Title: mapk1 (Mitogen-activated protein kinase) in Xenopus tropicalis [Q28H11]

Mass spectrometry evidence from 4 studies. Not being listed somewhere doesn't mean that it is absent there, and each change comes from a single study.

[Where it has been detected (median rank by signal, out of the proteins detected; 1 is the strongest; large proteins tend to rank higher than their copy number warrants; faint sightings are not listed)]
* toe tip with claw | rank 290 of 2100 (1 study)
* toe tip | rank 330 of 2300 (1 study)
* back skin | rank 350 of 2100 (1 study)
* stratum corneum | rank 160 of 290 (1 study)
* embryo | rank 520 of 1900 (1 study)

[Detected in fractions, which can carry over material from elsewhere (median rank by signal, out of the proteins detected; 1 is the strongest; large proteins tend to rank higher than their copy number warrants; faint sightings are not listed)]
* skin, stratum corneum | rank 160 of 1200 (1 study)